## GRK6 – G protein-coupled receptor kinase 6, Homo sapiens

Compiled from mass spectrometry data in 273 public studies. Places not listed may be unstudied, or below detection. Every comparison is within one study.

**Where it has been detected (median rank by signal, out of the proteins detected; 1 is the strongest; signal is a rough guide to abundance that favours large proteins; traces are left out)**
- NCI-H929 cells  #480 of 8500 (1 study)
- sputum  #670 of 2600 (1 study)
- neutrophils  #810 of 3100 (4 studies, 550 to 990)
- red blood cells  #360 of 550 (1 study)
- blood neutrophils  #990 of 3800 (9 studies, middle half 630 to 1100)
- low-density neutrophils  #920 of 3200 (1 study)
- B cells  #1100 of 4400 (2 studies, 830 to 1300)
- blood platelets  #1000 of 3700 (2 studies, 940 to 1200)
- JJN-3 cells  #1600 of 8400 (1 study)
- blood  #1000 of 3400 (1 study)
- naive T cells  #1300 of 5400 (1 study)
- memory T cells  #1400 of 5500 (1 study)
- platelets  #1100 of 3500 (4 studies, 720 to 2400)
- KM12SM cells  #1700 of 6700 (1 study)
- CD4+CCR6+ T cells  #1500 of 5000 (1 study)
- perirhinal cortex  #1500 of 4900 (1 study)
- peripheral blood mononuclear cells  #1800 of 6300 (3 studies, 1600 to 2000)
- bronchoalveolar lavage fluid  #1700 of 4600 (1 study)
- blood serum  #920 of 1300 (1 study)
- Panc 10.05 cells  #1900 of 5500 (1 study)
- CD3+ T cells  #1500 of 3100 (1 study)
- CD4+ T cells  #2300 of 7700 (3 studies, 1100 to 3900)
- conventional CD4+ T cells  #1400 of 3000 (1 study)
- pelvis  #2000 of 5400 (1 study)
- hippocampus  #2000 of 5300 (1 study)
- vertebra bone marrow  #2000 of 5400 (1 study)
- CD8+ T cells  #1400 of 2400 (2 studies, 1300 to 1400)
- regulatory T cells  #1600 of 3100 (1 study)
- CA1 region of hippocampus  #2100 of 5300 (1 study)
- NT2-D1 cells  #2000 of 4800 (1 study)
- pelvis bone marrow  #2200 of 5500 (1 study)
- activated CD4+ T cells  #1700 of 3400 (1 study)
- KM12C cells  #2400 of 6800 (1 study)
- OCI-Ly1 cells  #2700 of 7900 (1 study)
- MM.1S cells  #2300 of 5900 (7 studies, 1300 to 4300)
- iPSC-derived midbrain progenitor cells  #2500 of 6700 (1 study)
- vertebra  #2300 of 5700 (1 study)
- GP2d cells  #2500 of 6700 (1 study)
- monocytes  #1600 of 2800 (3 studies, 1500 to 1700)
- AML blasts  #2400 of 5800 (2 studies, 2100 to 2700)
- chronic lymphocytic leukemia cells  #1800 of 3000 (1 study)
- kidney  #1700 of 2900 (1 study)
- monocytes (Homo sapiens with Zika virus)  #1700 of 2800 (1 study)
- sperm  #2700 of 6800 (2 studies, 2400 to 2900)
- colorectal tumor  #3300 of 10000 (1 study)
- entorhinal cortex  #2300 of 4800 (1 study)
- Flp-In T-REx 293 cells  #3100 of 8300 (1 study)
- induced regulatory T cells  #2000 of 3500 (1 study)
- PLB-985 cells  #2700 of 5900 (1 study)
- tonsil  #2500 of 5000 (1 study)
- HCT-15 cells  #2600 of 5400 (1 study)
- intermediate monocytes  #2300 of 4100 (1 study)
- HEK293 Flp-In cells  #3300 of 8400 (1 study)
- UT-7 cells  #2800 of 5900 (1 study)
- MEG-01 cells  #3200 of 7300 (2 studies, 3000 to 3400)
- T-REx-293 cells  #3200 of 7100 (2 studies, 3100 to 3200)
- NALM-6 cells  #3500 of 8100 (1 study)
- 1321N1 cells  #4000 of 11000 (1 study)
- CD34+ hematopoietic stem/progenitor cells  #3200 of 7000 (1 study)
- RS4;11 cells  #3000 of 5800 (1 study)
- peripheral blood leukemia cells  #2900 of 5600 (3 studies, 2700 to 3400)
- LP-1 cells  #3500 of 8100 (1 study)
- NB4 cells  #2400 of 3800 (1 study)
- SIG-M5 cells  #3000 of 5800 (1 study)
- T cells  #2600 of 4200 (6 studies, 1300 to 3500)
- Jurkat cells  #3400 of 7500 (8 studies, middle half 3100 to 4000)
- prefrontal cortex  #3700 of 8500 (1 study)
- MV4-11 cells  #3300 of 6700 (4 studies, 2500 to 5700)
- bone marrow plasma cells  #2500 of 3900 (1 study)
- peripheral blood AML blasts  #3000 of 5500 (1 study)
- CD8+ CAR-T cells  #3200 of 6400 (1 study)
- SW620 cells  #3500 of 7300 (2 studies, 2300 to 4600)
- PEO1 cells  #3200 of 6300 (1 study)
- HL-60 cells  #3100 of 5500 (2 studies, 2800 to 3400)
- MDA-MB-468 cells  #4300 of 11000 (1 study)
- 293T cells  #3700 of 7600 (1 study)
- 293T cells (Homo sapiens with Severe acute respiratory syndrome coronavirus 2)  #3700 of 7600 (1 study)
- AMO-1 cells  #3100 of 5300 (1 study)
- OCI-AML2 cells  #3100 of 5200 (2 studies, 2900 to 3200)
- Huh7 cells (Homo sapiens with Severe acute respiratory syndrome coronavirus 2)  #3700 of 7600 (1 study)
- monocyte-derived macrophages  #3200 of 5700 (3 studies, 2900 to 3400)
- EOL-1 cells  #3300 of 5900 (1 study)
- THP-1 macrophages  #3600 of 7100 (1 study)
- IMR-90 cells  #3800 of 7500 (1 study)
- Huh7 cells  #3900 of 7900 (6 studies, 3300 to 5600)
- cultured cancer cells  #4000 of 8300 (1 study)
- iPSC-derived cardiomyocytes  #4600 of 11000 (1 study)
- HEK293 cells  #3700 of 7200 (23 studies, middle half 3400 to 4500)
- OPM-2 cells  #4000 of 8100 (1 study)
- leukemic stem/progenitor cells  #3900 of 7800 (1 study)
- THP-1 macrophages (Homo sapiens with Vaccinia virus)  #3800 of 7200 (1 study)
- white matter  #3700 of 6900 (1 study)
- colon  #3100 of 4800 (1 study)
- Flp-In 293 cells  #4000 of 7700 (1 study)
- RPMI-8226 cells  #3600 of 6200 (2 studies, 3200 to 4000)
- SEM cells  #4100 of 8100 (1 study)
- MOLT-4 cells  #3200 of 5000 (1 study)
- SW480 cells  #4100 of 8200 (4 studies, 1500 to 4800)
- HMy2.C1R cells  #4000 of 7700 (1 study)
- U-937 cells  #3500 of 5800 (3 studies, 3000 to 4600)
- HEK293T cells  #3900 of 7100 (14 studies, middle half 3500 to 4200)
- KBM-7 cells  #4000 of 7500 (1 study)
- BT-20 cells  #4200 of 8100 (1 study)
- HMC3 cells  #4200 of 8100 (2 studies, 3900 to 4600)
- cancer cell lines  #4000 of 7300 (1 study)
- RC-K8 cells  #4200 of 7800 (1 study)
- SKM-1 cells  #3600 of 6000 (1 study)
- mobilized peripheral blood CD34+ cells  #4300 of 8300 (1 study)
- BT-549 cells  #4100 of 7500 (1 study)
- SK-N-BE(2) cells  #4100 of 7600 (1 study)
- HEL92.1.7 cells  #3600 of 5800 (1 study)
- OCI-AML5 cells  #3700 of 5900 (1 study)
- SK-MEL-28 cells  #5000 of 11000 (1 study)
- HEK293T cells (Homo sapiens with Severe acute respiratory syndrome coronavirus 2)  #3500 of 5200 (1 study)
- iPSC-derived microglia  #4000 of 6700 (2 studies, 3700 to 4200)
- LS180 cells  #5000 of 11000 (1 study)
- melanoma  #4200 of 7400 (2 studies, 3400 to 4900)
- QBI-293 cells  #4100 of 7000 (1 study)
- AML cells  #3800 of 6000 (1 study)
- SD-1 cells  #3700 of 5700 (1 study)
- KYSE-270 cells  #4500 of 8300 (1 study)
- K562 cells  #4100 of 7100 (13 studies, middle half 3500 to 5000)
- induced neurons  #4400 of 7800 (2 studies, 3500 to 5300)
- skull  #3600 of 5100 (1 study)
- Ramos cells  #4100 of 6700 (2 studies, 3700 to 4500)
- KG-1 cells  #3900 of 6000 (1 study)
- thoracic aorta  #4100 of 6800 (1 study)
- A549 cells (Homo sapiens with Influenza A virus)  #4700 of 8800 (2 studies, 4200 to 5100)
- A549-hACE2 cells (Homo sapiens with Severe acute respiratory syndrome coronavirus 2)  #4100 of 6700 (1 study)
- PL-21 cells  #3800 of 5700 (1 study)
- A549 cells  #4600 of 8200 (4 studies, 2200 to 5400)
- OCI-AML3 cells  #3900 of 6000 (1 study)
- K029A cells  #4200 of 6600 (1 study)
- ME-1 cells  #3900 of 5800 (1 study)
- pancreatic tumor  #4700 of 8200 (2 studies, 3900 to 5500)
- A549-hACE2 cells  #4300 of 6700 (1 study)
- COR-L24 cells  #4800 of 8500 (1 study)
- MCF-7 cells  #4700 of 7800 (10 studies, middle half 4200 to 5000)
- HAP1 cells  #4600 of 7400 (6 studies, 3600 to 5100)
- HCT116 cells  #4900 of 8500 (6 studies, 2500 to 6000)
- H460 cells  #4400 of 6500 (1 study)
- MIA PaCa-2 cells  #5000 of 8600 (1 study)
- cerebral organoids  #4800 of 7800 (1 study)
- SH-SY5Y cells  #5300 of 9400 (5 studies, 4800 to 6300)
- GAMG cells  #4600 of 7000 (2 studies, 4400 to 4800)
- HaCaT cells (Homo sapiens with Human alphaherpesvirus 1)  #4500 of 6600 (1 study)
- KM12 cells  #4600 of 6700 (1 study)
- iPSC-derived macrophages  #5300 of 9100 (1 study)
- lung  #5600 of 9800 (2 studies, 5500 to 5700)
- iPSC-derived neuronal cells  #4900 of 7600 (1 study)
- lymphoma cell lines  #5400 of 9100 (1 study)
- MOLM-13 cells  #5000 of 7600 (2 studies, 3800 to 6100)
- KCNR cells  #5300 of 8700 (1 study)
- induced pluripotent stem cells  #5100 of 8000 (5 studies, 3000 to 5900)
- SK-MEL-2 cells  #5200 of 8000 (1 study)
- Calu-3 cells (Homo sapiens with Severe acute respiratory syndrome coronavirus 2)  #5000 of 7400 (3 studies, 4900 to 5100)
- embryoid bodies  #5000 of 7200 (1 study)
- Caco-2 cells  #5100 of 7400 (1 study)
- HaCaT cells  #5100 of 7500 (2 studies, 4500 to 5800)
- Caco-2 cells (Homo sapiens with Severe acute respiratory syndrome coronavirus 2)  #5100 of 7400 (1 study)
- trophectoderm-like cells  #5600 of 8600 (1 study)
- fibroblasts  #5200 of 7600 (1 study)
- MD55A3 cells  #5300 of 7700 (1 study)
- SU.86.86 cells  #5400 of 7900 (1 study)
- D283 Med cells  #6000 of 9600 (1 study)
- iPSC-derived neural cells  #5800 of 8300 (1 study)
- ARPE-19 cells  #5800 of 8300 (1 study)
- kidney tubular epithelial cells  #6100 of 9200 (1 study)
- embryonic stem cells  #6100 of 9000 (3 studies, 3600 to 6100)
- SNU-C5 cells (Homo sapiens with Escherichia coli)  #6100 of 9100 (1 study)
- MAST109 cells  #6000 of 8700 (1 study)
- foreskin fibroblasts  #6100 of 8800 (1 study)
- prostate cancer cells  #6400 of 9600 (1 study)

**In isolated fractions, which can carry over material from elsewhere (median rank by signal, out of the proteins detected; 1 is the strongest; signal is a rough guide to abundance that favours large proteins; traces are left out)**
- PLB-985 cells, extracellular vesicles (Homo sapiens with Aspergillus fumigatus)  #240 of 1500 (1 study)
- PLB-985 cells, extracellular vesicles  #260 of 1500 (1 study)
- plasma cells, cell surface  #440 of 3500 (1 study)
- HEK293T cells, lysosomes  #430 of 2600 (1 study)
- HEK293T cells, extracellular vesicles  #500 of 3400 (2 studies, 310 to 700)
- LAPC-4 cells, extracellular vesicles  #700 of 5600 (1 study)
- Jurkat cells, extracellular vesicles  #760 of 4600 (1 study)
- glioblastoma cells, mitochondria-associated membranes  #1200 of 7500 (1 study)
- neuroblastoma xenograft, plasma membrane  #1200 of 4000 (1 study)

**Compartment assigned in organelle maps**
- plasma membrane  HEK293 cells, iNeurons

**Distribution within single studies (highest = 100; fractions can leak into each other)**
- haematopoietic and lymphoid cancer cell lines 100, breast cancer cell lines 68, stomach cancer cell lines 66, urinary tract cancer cells 63, down to biliary tract cancer cell lines 31
- HCC1954 cells 100, SK-BR-3 cells 72, LCC2 cells 66, BT-549 cells 54, down to HCC1569 cells 41
- Kupffer cells 100, liver sinusoidal endothelial cells 20, hepatic stellate cells 14
- PLB-985 cells 100, HL-60 cells 100, UT-7 cells 90, RS4;11 cells 83, down to Kasumi-1 cells 19
- TALL-104 cells 100, KOPN-8 cells 80, A3 cells 69, MHH-CALL-4 cells 69, down to BE-13 cells 31
- Jurkat cells 100, HEK293T cells 67, CAL-33 cells 31, SK-N-AS cells 15
- Jurkat cells 100, K562 cells 57, MCF7 cells 54, SK-MEL-2 cells 43, down to A431 cells 18
- Panc 10.05 cells 100, MIA PaCa-2 cells 7, AsPC-1 cells 3, HPAC cells 3, down to SW1990 cells 1
- NOMO-1 cells 100, MOLM-16 cells 66, K562 cells 48
- fractions of HEK293T cells: SEC61b-positive ER membrane vesicles 100, microsomes 41, whole 26

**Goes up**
- human neural stem cells differentiated in culture for 14 days vs human neural stem cells in culture | 14 days of differentiation (PBS) vs undifferentiated | 1.5x (n=3)
- embryoid bodies differentiated from human HS980 embryonic stem cells vs human HS980 embryonic stem cells | embryoid body differentiation vs undifferentiated stem cells | 1.3x (n=3)
- human HCT116 colorectal cancer cells | BRG1 knockout after 8 months vs early time point | 1.3x (n=2)
- lysosomes purified from human HEK293T cells | LYSET knockout vs wild type | 8.4x (n=3)
- CD34-positive hematopoietic stem cells from mobilized peripheral blood of healthy donors, expanded in vitro | 14 days on 2D polystyrene vs day 0 | 1.8x (n=4)
- human hiPSC-derived Ngn2-induced neurons vs human hiPSCs | Ngn2-induced neurons (18 days) vs hiPSCs | 3.3x (n=2)
- human induced pluripotent stem cells 201B7 vs human dermal fibroblasts HDF1388 in culture | iPSC 201B7 vs parental dermal fibroblasts | 3x (n=3)
- small extracellular vesicles from the supernatant of human iPSC-derived astrocytes | JC polyomavirus infection (day 21) vs mock infection | 1.5x (n=4)
- human KOLF2.1J iPSCs differentiated into neurons in culture | day 14 of neuronal differentiation vs undifferentiated iPSCs | 1.5x (n=5)
- human KOLF2.1J iPSCs differentiated into neurons in culture | day 21 of neuronal differentiation vs undifferentiated iPSCs | 1.6x (n=5)
- human Ff-I01 iPSCs differentiated into hepatocyte-like cells in 2D culture | day 13 of differentiation vs day 0 iPSCs | 1.9x (n=3)
- lysosomes isolated by Lyso-IP from human K562 CRISPRi cells (total lysosomal extract) | MYLIP knockdown vs non-targeting control | 1.3x (n=3)
- human MIA PaCa-2 pancreatic cancer cells | JPH203 plus MK-2206 vs JPH203 alone | 1.3x (n=3)
- CD14+ monocytes purified from human peripheral blood and cultured 4 h in RPMI with 5% FCS | LPS (100 ng/ml, 4 h) vs unstimulated | 1.6x (n=5)
- monocyte-derived myeloid cells from healthy human blood donors | CAF-induced MDSC vs immature dendritic cells | 2.6x (n=3)
- sonicate fluid from arthroplasty components removed at revision surgery from people | periprosthetic joint infection vs non-infectious arthroplasty failure | 5.1x (n=24)
- tissue-engineered human veins | reconditioning with whole blood vs decellularized | 1.3x (n=15)

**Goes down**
- human A549 lung adenocarcinoma cells | bleomycin (60 ug/mL, 72 h) vs DMSO control | 1.6x (n=5)
- human A549 lung carcinoma cells | cisplatin vs dimethylformamide vehicle | 1.6x (n=5)
- primary B cells isolated from human peripheral blood and cultured | EBV infection (2 days) vs uninfected | 1.6x (n=3)
- primary B cells isolated from human peripheral blood and cultured | EBV infection (4 days) vs uninfected | 2.1x (n=3)
- primary B cells isolated from human peripheral blood and cultured | EBV infection (7 days) vs uninfected | 2.2x (n=3)
- primary B cells isolated from human peripheral blood and cultured | EBV infection (14 days) vs uninfected | 2.5x (n=3)
- primary B cells isolated from human peripheral blood and cultured | EBV infection (28 days) vs uninfected | 2.7x (n=3)
- primary chronic lymphocytic leukemia B cells from peripheral blood of patients, cultured ex vivo | 48 h after BCR stimulation vs before stimulation | 1.8x (n=6)
- human HEK293 cells | COX6B1 knockout vs wild type | 1.6x (n=3)
- human HEK293 cells | SDHA knockout vs control | 1.5x (n=3)
- human HEK293T cells | chronic heat stress 39 °C for 1 day vs 37 °C, Hsp90α knockout | 2.1x (n=3)
- human HEK293T cells | chronic heat stress 39 °C for 4 days vs 37 °C, Hsp90α knockout | 2x (n=3)
- human HEK293T cells | chronic heat stress 39 °C for 1 day vs 37 °C, Hsp90β knockout | 1.8x (n=3)
- human HEK293T cells | chronic heat stress 39 °C for 4 days vs 37 °C, Hsp90β knockout | 1.6x (n=3)
- human HepG2 hepatoma cells | acetaminophen vs DMSO vehicle | 2.6x (n=3)
- human HepG2 hepatoma cells | diclofenac vs DMSO vehicle | 2.2x (n=3)
- human HMC3 microglial cells | Torin2 (24 h) vs DMSO | 1.7x (n=3)
- proliferative early-passage human IMR90 lung fibroblasts | DMAG-17 (3 days) vs untreated | 2.4x (n=3)
- induced hepatocytes differentiated from human iPSCs in culture vs human induced pluripotent stem cells | induced hepatocytes vs iPSCs, both control | 2.1x (n=5)
- H9 human embryonic stem cells differentiating into induced neurons by NGN2 induction | day 8 vs day 0 of neuronal differentiation | 1.8x (n=2)
- H9 human embryonic stem cells differentiating into induced neurons by NGN2 induction | day 10 vs day 0 of neuronal differentiation | 1.7x (n=2)
- H9 human embryonic stem cells differentiating into induced neurons by NGN2 induction | day 12 vs day 0 of neuronal differentiation | 1.3x (n=2)
- human induced pluripotent stem cells differentiated into keratinocytes in culture | day 17 of differentiation vs day 0 | 1.7x (n=5)
- human K029A melanoma cells | chronic BRAF-inhibitor resistant vs parental, both DMSO-treated | 2.5x (n=3)
- lysosomes isolated by Lyso-IP from human K562 CRISPRi cells (total lysosomal extract) | ATP6V1E1 knockdown vs non-targeting control | 1.4x (n=3)
- human LNCaP cells | compound T (48 h) vs DMSO | 1.9x (n=3)
- monocyte-derived myeloid cells from healthy human blood donors vs monocytes from healthy human blood donors | M1 macrophages vs monocytes | 2.5x (n=3)
- monocyte-derived myeloid cells from healthy human blood donors vs monocytes from healthy human blood donors | M2 macrophages vs monocytes | 2.8x (n=3)
- human pancreatic ductal adenocarcinoma cells | sotorasib (5 days) vs DMSO | 1.7x (n=3)
- human PC3 cells | compound T (48 h) vs DMSO | 1.5x (n=3)
- patient-derived organoids from metastatic prostate cancer (line B110L) | olaparib plus abiraterone (24 h) vs untreated | 2.6x (n=2)
- patient-derived organoids from metastatic prostate cancer (line B110L) | olaparib plus abiraterone vs olaparib alone (24 h) | 2.6x (n=2)
- human SH-SY5Y neuroblastoma cells | differentiation for 10 days vs undifferentiated, wild type | 1.7x (n=3)
- human SKOV3-IP1 ovarian cancer cells | 500 nM decitabine vs untreated | quantified only in control (n=3)
- sputum of adults and adolescents | primary ciliary dyskinesia vs cystic fibrosis before therapy | 2.2x (n=29)
- postoperative abdominal drain fluid from patients after pancreatic surgery | postoperative leakage vs no leakage, day 1 after surgery | 1.8x (n=14)
- human SW620 colorectal adenocarcinoma cells vs human SW480 colorectal adenocarcinoma cells | SW620 vs SW480 cells | 1.8x (n=3)
- in vitro stimulated primary human T cells | chronic vs acute stimulation at day 8 | 1.9x (n=3)
- human naive pluripotent stem cells differentiated in 2D culture toward trophectoderm | 2% DMSO vs N2B27 medium without DMSO | 1.5x
- human U-2 OS osteosarcoma cells | 32 °C vs 37 °C in non-silencing control cells | quantified only in control 37 °C (n=4)
- human U-2 OS osteosarcoma cells | 39 °C vs 37 °C in non-silencing control cells | quantified only in control 37 °C (n=4)
- human umbilical vein endothelial cells (HUVEC) cultured under flow or static conditions | laminar shear stress vs static | 1.5x (n=4)
- human VCaP prostate cancer cells after 2 days in hormone-deprived medium | 1 nM R1881 for 28 h vs DMSO | 1.5x (n=3)

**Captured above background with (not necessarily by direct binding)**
- XO44 probe pull-downs from human MV4-11 cells | 1 µM XO44 probe vs no probe (DMSO only) | quantified only in Probe only (n=2)

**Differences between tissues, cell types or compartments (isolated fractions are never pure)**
- washed milk fat globules from human breast milk | milk fat globule membrane fraction vs intact milk fat globules | 7.3x higher (n=12)
- Homo sapiens | skull vs pelvis | 1.7x lower (n=15)
- human SW480 colorectal cancer cells | small extracellular vesicles vs cell lysate | quantified only in SW480 sEV (n=3)
- human SW480 colorectal cancer cells | large extracellular vesicles vs cell lysate | quantified only in SW480 lEV (n=3)
- Homo sapiens trophectoderm stem cells | extracellular vesicles vs whole cell lysate | quantified only in EVs (n=6)

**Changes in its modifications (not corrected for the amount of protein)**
- S484 phosphorylation (P43250): washed blood platelets from healthy adult volunteers | CRP-XL (10 µg/ml, 5 min) vs resting | 1.5x lower (n=5)
- S484 phosphorylation (P43250): human DLD-1 cells | 10% serum (10 min) vs untreated | 65x higher (n=4)
- S484 phosphorylation (P43250): human OVCAR5 ovarian cancer cells | cisplatin for 24 h vs untreated, V5-CT45 cells | 1.6x higher (n=4)